# Aspartic protease 3 (asp-3), Caenorhabditis elegans

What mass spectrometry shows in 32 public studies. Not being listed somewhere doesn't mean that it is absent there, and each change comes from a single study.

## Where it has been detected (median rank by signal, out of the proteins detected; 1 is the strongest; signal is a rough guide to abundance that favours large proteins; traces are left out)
larva	rank 260 of 3300 (1 study)
intestine	rank 250 of 2100 (1 study)
whole body	rank 420 of 4900 (10 studies, middle half 330 to 600)
young adult	rank 470 of 3000 (4 studies, 360 to 2100)
gravid adult	rank 610 of 3400 (1 study)
whole animal	rank 760 of 4700 (4 studies, 340 to 1000)
L4 larva	rank 760 of 3800 (2 studies, 220 to 1300)
whole organism	rank 840 of 4100 (6 studies, 630 to 1400)
gonad	rank 860 of 2500 (1 study)
whole worm	rank 650 of 1400 (1 study)
adult worm	rank 860 of 2100 (1 study)

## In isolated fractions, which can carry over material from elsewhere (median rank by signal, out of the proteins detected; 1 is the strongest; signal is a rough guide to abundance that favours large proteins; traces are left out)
whole-animal lysate, soluble fraction	rank 620 of 4000 (1 study)
L4 larva, mitochondria	rank 920 of 5900 (1 study)

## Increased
L3 larvae (exiting dauer) vs dauer larvae, in whole daf-2(e1370) mutant Caenorhabditis elegans larvae: 110-fold (n=3)
added Sip1 vs no added chaperone, in insoluble fraction of lysate from non-synchronized hsp-17 deletion Caenorhabditis elegans heated at 37 °C: 9-fold (n=4)
daf-2(e1370) vs wild type, both at day 15 of adulthood, in whole adult C. elegans worms: 1.7-fold (n=4)
Pseudomonas aeruginosa PA14 infection vs E. coli OP50 in npr-8 mutant worms, in whole adult Caenorhabditis elegans npr-8 mutant worms: 2.1-fold (n=5)
vhl-1(ok161) mutant vs wild type, in young adult Caenorhabditis elegans worms: 2.7-fold (n=3)

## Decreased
adult day 10 vs adult day 1, in single whole adult Caenorhabditis elegans worms: 1.9-fold (n=10)
adult day 10 vs adult day 5, in single whole adult Caenorhabditis elegans worms: 2.3-fold (n=10)
added Sip1 vs no added chaperone, in soluble fraction of lysate from non-synchronized hsp-17 deletion Caenorhabditis elegans heated at 37 °C: 1.7-fold (n=4)
day 15 vs day 1 of adulthood, wild type, in whole adult C. elegans worms: 3.2-fold (n=4)
adult day 12 vs adult day 2, both control RNAi, in whole adult Caenorhabditis elegans worms fed E. coli HT115: 2.6-fold (n=5)
200 µg/mL silica nanoparticles vs water mock control, in whole 4-day-old adult Caenorhabditis elegans EG1285 unc-47p::GFP GABAergic reporter worms: 2-fold (n=6)
cisplatin (300 ug/ml, 6 h) vs untreated, in sek-1 mutants, in 1-day-old adult Caenorhabditis elegans sek-1 mutant worms: 1.9-fold (n=4)

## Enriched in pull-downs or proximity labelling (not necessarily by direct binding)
Hsp16.2 pull-down vs pre-immune serum control, at 20 °C, in antiserum co-immunoprecipitations from lysate of mixed-stage Caenorhabditis elegans worms: 6.1-fold (n=3)
Sip1 pull-down vs pre-immune serum control, at 37 °C, in antiserum co-immunoprecipitations from lysate of mixed-stage Caenorhabditis elegans worms: 5.3-fold (n=3)
Hsp16.2 pull-down vs pre-immune serum control, at 37 °C, in antiserum co-immunoprecipitations from lysate of mixed-stage Caenorhabditis elegans worms: 5.8-fold (n=3)
mitoUFD pull-down vs mitoGFP control pull-down, in GFP-Trap pull-downs from mitochondrial fractions of Caenorhabditis elegans day 1 adults: quantified only in mitoUFD bait (n=4)
SUTU-7::TurboID pull-down vs rab-3 promoter TurboID control pull-down, in streptavidin pull-downs from whole-worm lysates of Caenorhabditis elegans: quantified only in SUTU-7 TurboID (n=3)

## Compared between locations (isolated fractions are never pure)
gonad vs intestine, single-worm tissue, in Caenorhabditis elegans: 9.3-fold lower (n=6)
gonad vs intestine, tissue pooled from five worms, in Caenorhabditis elegans: 4.8-fold lower (n=4)
gonad vs intestine, in Caenorhabditis elegans: 11-fold lower (n=3)